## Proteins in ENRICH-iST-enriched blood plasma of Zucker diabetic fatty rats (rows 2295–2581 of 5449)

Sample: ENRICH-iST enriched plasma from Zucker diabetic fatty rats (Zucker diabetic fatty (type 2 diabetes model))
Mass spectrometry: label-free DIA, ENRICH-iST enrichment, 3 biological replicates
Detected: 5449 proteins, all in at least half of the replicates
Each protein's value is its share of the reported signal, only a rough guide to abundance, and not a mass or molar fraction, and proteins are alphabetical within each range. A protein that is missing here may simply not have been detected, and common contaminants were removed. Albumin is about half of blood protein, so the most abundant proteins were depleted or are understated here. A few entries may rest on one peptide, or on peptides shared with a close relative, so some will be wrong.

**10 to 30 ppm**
AABR07038250.1 (Myosin light chain 6B)
Aars1 (Alanine--tRNA ligase, cytoplasmic)
Abcb10 (ATP binding cassette subfamily B member 10)
Abhd12 (Lysophosphatidylserine lipase ABHD12)
Ablim1 (Actin-binding LIM protein 1)
Acbd3 (Golgi resident protein GCP60)
Acox3 (Peroxisomal acyl-coenzyme A oxidase 3)
Acyp1 (Acylphosphatase)
Adamts2 (ADAM metallopeptidase with thrombospondin type 1 motif, 2)
Adamts8 (ADAM metallopeptidase with thrombospondin type 1 motif, 8)
Adcy5 (Adenylate cyclase type 5)
Adgrf5 (Adhesion G protein-coupled receptor F5)
Agrp (Agouti related neuropeptide)
Alg5 (dolichyl-phosphate beta-glucosyltransferase)
Angptl4 (Angiopoietin-related protein 4)
Anxa1 (Annexin A1)
Anxa2 (Annexin A2)
Aplp2 (Amyloid beta precursor like protein 2)
Atp13a1 (Endoplasmic reticulum transmembrane helix translocase)
Atp6v1h (V-type proton ATPase subunit H)
B3glct (Beta 3-glucosyltransferase)
B4galt7 (Beta-1,4-galactosyltransferase)
Bag1 (BAG family molecular chaperone regulator 1)
Bag5 (BAG family molecular chaperone regulator 5)
Bak1 (BCL2-antagonist/killer 1)
Bche (Carboxylic ester hydrolase)
Bet1 (BET1 homolog)
Bltp1 (Similar to RIKEN cDNA D630029K19)
Bnip3l (BCL2 interacting protein 3 like)
Bola1 (BolA family member 1)
C18h5orf46 (Similar to AVLV472)
C1galt1 (Glycoprotein-N-acetylgalactosamine 3-beta-galactosyltransferase 1)
C1qtnf5 (Complement C1q tumor necrosis factor-related protein 5)
Calcoco1 (Calcium-binding and coiled-coil domain-containing protein 1)
Camlg (Guided entry of tail-anchored proteins factor CAMLG)
Cand1 (Cullin-associated NEDD8-dissociated protein 1)
Cd99l2 (CD99 antigen-like protein 2)
Cdc42bpa (Serine/threonine-protein kinase MRCK alpha)
Cep135 (Centrosomal protein 135)
Chchd6 (MICOS complex subunit Mic25)
Chn2 (Beta-chimaerin)
Chst11 (Carbohydrate sulfotransferase 11)
Clasp1 (Cytoplasmic linker associated protein 1)
Clcn4 (H(+)/Cl(-) exchange transporter 4)
Coasy (Coenzyme A synthase)
Col10a1 (Collagen type X alpha 1 chain)
Copb2 (Coatomer subunit beta')
Crat (Carnitine O-acetyltransferase)
Crtac1 (Cartilage acidic protein 1)
Csnk1g3 (Casein kinase I isoform gamma-3)
Cul2 (Cullin 2)
Cul9 (Cullin 9)
Cyb561d2 (Transmembrane reductase CYB561D2)
Dbi (Acyl-CoA-binding protein)
Dctn6 (Dynactin subunit 6)
Ddb1 (DNA damage-binding protein 1)
Ddi2 (DNA damage inducible 1 homolog 2)
Dgkg (Diacylglycerol kinase gamma)
Dhcr7 (7-dehydrocholesterol reductase)
Dhrs7b (Dehydrogenase/reductase SDR family member 7B)
Dnaja1 (DnaJ homolog subfamily A member 1)
Dnase2 (Deoxyribonuclease-2-alpha)
Dpm3 (Dolichol-phosphate mannosyltransferase subunit 3)
Dsg2 (Desmoglein 2)
Dyrk1a (Dual specificity tyrosine-phosphorylation-regulated kinase 1A)
Edc4 (Enhancer of mRNA-decapping protein 4)
Edf1 (Endothelial differentiation-related factor 1)
Efl1 (Elongation factor like GTPase 1)
Ehd1 (EH domain-containing protein 1)
Ehhadh (Peroxisomal bifunctional enzyme)
Eif2b1 (Translation initiation factor eIF2B subunit alpha)
Eif2b3 (Translation initiation factor eIF2B subunit gamma)
Eif2d (Eukaryotic translation initiation factor 2D)
Eif3m (Eukaryotic translation initiation factor 3 subunit M)
Emd (Emerin)
Emilin2 (Elastin microfibril interfacer 2)
Eng (Endoglin)
ENSRNOG00000064147 (Histidine--tRNA ligase, cytoplasmic)
ENSRNOG00000064832 (Immunoglobulin V-set domain-containing protein)
ENSRNOG00000065191 (Ig-like domain-containing protein)
ENSRNOG00000066643 (Ig-like domain-containing protein)
ENSRNOG00000070134 (Ig-like domain-containing protein)
Epdr1 (Mammalian ependymin-related protein 1)
Ephx2 (Bifunctional epoxide hydrolase 2)
Ero1b (Endoplasmic reticulum oxidoreductase 1 beta)
Esd (S-formylglutathione hydrolase)
Exoc7 (Exocyst complex component 7)
Exoc8 (Exocyst complex component 8)
Ext2 (Exostosin glycosyltransferase 2)
Fahd1 (Oxaloacetate tautomerase FAHD1, mitochondrial)
Fam136a (Protein FAM136A)
Fam20b (FAM20B, glycosaminoglycan xylosylkinase)
Fam3a (FAM3 metabolism regulating signaling molecule A)
Fasn (Fatty acid synthase)
Fat4 (FAT atypical cadherin 4)
Fcho2 (F-BAR domain only protein 2)
Flnb (Filamin B)
Flot2 (Flotillin-2)
Flt4 (Vascular endothelial growth factor receptor 3)
Fmr1 (Fragile X messenger ribonucleoprotein 1)
Fubp3 (Far upstream element binding protein 3)
Fuca1 (Tissue alpha-L-fucosidase)
Gab2 (GRB2-associated-binding protein 2)
Gapvd1 (GTPase activating protein and VPS9 domains 1)
Gba2 (Non-lysosomal glucosylceramidase)
Gga3 (ADP-ribosylation factor-binding protein GGA3)
Ggh (Gamma-glutamyl hydrolase)
Gmds (GDP-mannose 4,6-dehydratase)
Gmppa (Mannose-1-phosphate guanylyltransferase regulatory subunit alpha)
Golga3 (Golgin A3)
Golga5 (Golgin subfamily A member 5)
Golph3 (Golgi phosphoprotein 3)
Gpr108 (Protein GPR108)
Gsk3a (Glycogen synthase kinase-3 alpha)
Gstk1 (Glutathione S-transferase kappa 1)
Gusb (Beta-glucuronidase)
Gyg1 (Glycogenin-1)
Heg1 (Heart development protein with EGF-like domains 1)
Hsdl2 (Hydroxysteroid dehydrogenase-like protein 2)
Hspb1 (Heat shock protein beta-1)
Ide (Insulin-degrading enzyme)
Isca2 (Iron-sulfur cluster assembly 2)
Itm2c (Integral membrane protein 2C)
Jmjd7 (Jumonji domain containing 7)
Katnb1 (Katanin p80 WD40 repeat-containing subunit B1)
Kcmf1 (E3 ubiquitin-protein ligase KCMF1)
Kif13b (Kinesin family member 13B)
Kpna3 (Importin subunit alpha)
Lactb (Lactamase, beta)
Lancl2 (LanC lantibiotic synthetase component C-like 2 (Bacterial))
Lgals5 (Galectin-5)
Lmbrd1 (Lysosomal cobalamin transport escort protein LMBD1)
Lmna (Prelamin-A/C)
LOC100360610 (Ig-like domain-containing protein)
Lpp (Lipoma-preferred partner homolog)
Lrpprc (Leucine-rich PPR motif-containing protein, mitochondrial)
Lsm1 (U6 snRNA-associated Sm-like protein LSm1)
Lsm14a (LSM14A mRNA processing body assembly factor)
Man1a2 (alpha-1,2-Mannosidase)
Man2b1 (Alpha-mannosidase)
Map1s (Microtubule-associated protein 1S)
Map4k2 (Mitogen-activated protein kinase kinase kinase kinase 2)
Marcksl1 (MARCKS-related protein)
Mcam (Cell surface glycoprotein MUC18)
Mcf2l (Guanine nucleotide exchange factor DBS)
Mettl26 (Methyltransferase-like 26)
Mia2 (MIA SH3 domain ER export factor 2)
Micu1 (Calcium uptake protein 1, mitochondrial)
Micu2 (Calcium uptake protein 2, mitochondrial)
Mix23 (Protein MIX23)
Mknk1 (MAP kinase-interacting serine/threonine-protein kinase 1)
Mkrn1 (RING-type E3 ubiquitin transferase)
Mmrn2 (Multimerin 2)
Mob2 (MOB kinase activator 2)
Mpc1 (Mitochondrial pyruvate carrier 1)
Mtch1 (Mitochondrial carrier 1)
Mtcl1 (Microtubule crosslinking factor 1)
Mthfs (5-formyltetrahydrofolate cyclo-ligase)
Naa10 (N-terminal amino-acid N(alpha)-acetyltransferase NatA)
Naa35 (N-alpha-acetyltransferase 35, NatC auxiliary subunit)
Nfatc1 (Nuclear factor of activated T-cells 1)
Nid1 (Nidogen-1)
Nid2 (Nidogen-2)
Nipsnap1 (Nipsnap homolog 1)
Nisch (Nischarin)
Npepps (Aminopeptidase)
Nt5dc3 (5'-nucleotidase domain containing 3)
Nudt16 (Nudix hydrolase 16)
Olfml3 (Olfactomedin-like protein 3)
Orai1 (Calcium release-activated calcium channel protein 1)
Otud4 (ubiquitinyl hydrolase 1)
P2ry12 (P2Y purinoceptor 12)
Paip1 (Poly(A) binding protein interacting protein 1)
Pam16 (Presequence translocase associated motor 16)
Patl1 (Protein PAT1 homolog 1)
Pcsk1n (ProSAAS)
Pcyox1l (Pcyox1l protein)
Pdlim2 (PDZ and LIM domain protein 2)
Pfkl (ATP-dependent 6-phosphofructokinase, liver type)
Pgm1 (Phosphoglucomutase-1)
Pik3c2b (Phosphatidylinositol-4-phosphate 3-kinase, catalytic subunit type 2 beta)
Pip5k1c (Phosphatidylinositol 4-phosphate 5-kinase type-1 gamma)
Pitpna (Phosphatidylinositol transfer protein alpha isoform)
Pla2g12b (Phospholipase A2, group XIIB)
Pla2g4a (Cytosolic phospholipase A2)
Plaa (Phospholipase A-2-activating protein)
Pm20d1 (Peptidase M20 domain containing 1)
Pnpo (Pyridoxine-5'-phosphate oxidase)
Ppfibp2 (PPFIA binding protein 2)
Ppm1l (Protein phosphatase, Mg2+/Mn2+ dependent, 1L)
Ppp5c (Serine/threonine-protein phosphatase 5)
Prep (Prolyl endopeptidase)
Prkab1 (5'-AMP-activated protein kinase subunit beta-1)
Prrc1 (Protein PRRC1)
Prune2 (Protein prune homolog 2)
Psen1 (Presenilin-1)
Psma2 (Proteasome subunit alpha type-2)
Psma3 (Proteasome subunit alpha type-3)
Psma7 (Proteasome subunit alpha type-7)
Psmd12 (Proteasome (Prosome, macropain) 26S subunit, non-ATPase, 12)
Psmd2 (26S proteasome non-ATPase regulatory subunit 2)
Psmd5 (26S proteasome non-ATPase regulatory subunit 5)
Pstpip2 (Proline-serine-threonine phosphatase-interacting protein 2)
Ptgr3 (Zinc binding alcohol dehydrogenase, domain containing 2)
Ptpn23 (Tyrosine-protein phosphatase non-receptor type 23)
Pum2 (Pumilio RNA-binding family member 2)
Pym1 (PYM homolog 1, exon junction complex associated factor)
Qars1 (Glutamine--tRNA ligase)
Rab35 (Ras-related protein Rab-35)
Rac2 (Rac family small GTPase 2)
Rap2c (Ras-related protein Rap-2)
RGD1563231 (Similar to immunoglobulin kappa-chain VK-1)
Rgl2 (Ral guanine nucleotide dissociation stimulator-like 2)
Rnf114 (E3 ubiquitin-protein ligase RNF114)
Rpl23a (Large ribosomal subunit protein uL23)
Rps15a (Small ribosomal subunit protein uS8)
Rps16 (Small ribosomal subunit protein uS9)
Rps18 (Small ribosomal subunit protein uS13)
Rps20 (Small ribosomal subunit protein uS10)
Rps7 (Small ribosomal subunit protein eS7)
Rragc (Ras-related GTP-binding protein)
Ruvbl2 (RuvB-like helicase)
Sacs (Sacsin molecular chaperone)
Samd9l1 (Sterile alpha motif domain-containing protein 9-like)
Sardh (Sarcosine dehydrogenase, mitochondrial)
Scyl2 (SCY1 like pseudokinase 2)
Sema3b (Semaphorin 3B)
Septin8 (Septin-8)
Sft2d2 (Vesicle transport protein SFT2B)
Sh3bgrl2 (SH3 domain-binding glutamic acid-rich-like protein)
Sh3glb2 (Endophilin-B2)
Sil1 (Nucleotide exchange factor SIL1)
Slc33a1 (Acetyl-coenzyme A transporter 1)
Slc35b2 (Solute carrier family 35 member B2)
Slc35c1 (Solute carrier family 35 member C1)
Slc37a4 (Solute carrier family 37 member 4)
Slc44a1 (Choline transporter-like protein 1)
Snx30 (Sorting nexin family member 30)
Snx5 (Sorting nexin-5)
Sos1 (SOS Ras/Rac guanine nucleotide exchange factor 1)
Spast (Spastin)
Sphkap (A-kinase anchor protein SPHKAP)
Sra1 (Steroid receptor RNA activator 1)
Srp9 (Signal recognition particle 9 kDa protein)
St3gal2 (CMP-N-acetylneuraminate-beta-galactosamide-alpha-2,3-sialyltransferase 2)
Stam (Signal transducing adaptor molecule)
Stat3 (Signal transducer and activator of transcription 3)
Stk17b (Serine/threonine-protein kinase 17B)
Stk38 (Serine/threonine kinase 38)
Ston2 (Stonin-2)
Stt3b (dolichyl-diphosphooligosaccharide--protein glycotransferase)
Svbp (Small vasohibin-binding protein)
Tacc3 (Transforming, acidic coiled-coil containing protein 3)
Tbc1d13 (TBC1 domain family, member 13)
Timm9 (Mitochondrial import inner membrane translocase subunit Tim9)
Tmem106b (Transmembrane protein 106B)
Tmem126a (Transmembrane protein 126A)
Tmem179b (Transmembrane protein 179B)
Tmem87a (Transmembrane protein 87A)
Tmx2 (Thioredoxin-related transmembrane protein 2)
Tnfaip8l2 (Tumor necrosis factor alpha-induced protein 8-like protein 2)
Tnpo2 (Transportin 2)
Tnrc6b (Trinucleotide repeat containing adaptor 6B)
Trip4 (Thyroid hormone receptor interactor 4)
Tsc22d1 (TSC22 domain family protein 1)
Ttc7b (Tetratricopeptide repeat domain 7B)
Ttc9c (Tetratricopeptide repeat protein 9C)
Txlna (Taxilin alpha)
Txndc9 (Thioredoxin domain-containing protein 9)
Uba5 (Ubiquitin-like modifier-activating enzyme 5)
Ubap2 (Ubiquitin-associated protein 2)
Ube2g2 (Ubiquitin-conjugating enzyme E2G 2)
Ube2i (SUMO-conjugating enzyme UBC9)
Ube4a (Ubiquitin conjugation factor E4 A)
Uchl3 (Ubiquitin carboxyl-terminal hydrolase isozyme L3)
Ugp2 (UTP--glucose-1-phosphate uridylyltransferase)
Unc119 (Protein unc-119 homolog A)
Uqcr10 (Complex III subunit 9)
Usp24 (ubiquitinyl hydrolase 1)
Uxs1 (UDP-glucuronic acid decarboxylase 1)
Vps45 (Vacuolar protein sorting-associated protein 45)
Vps52 (Vacuolar protein sorting-associated protein 52 homolog)
Wipi2 (WD repeat domain phosphoinositide-interacting protein 2)
Wnk1 (Serine/threonine-protein kinase WNK1)
Xk (Endoplasmic reticulum membrane adapter protein XK)
Zc3h7b (Zinc finger CCCH-type containing 7B)
Zdhhc5 (Palmitoyltransferase ZDHHC5)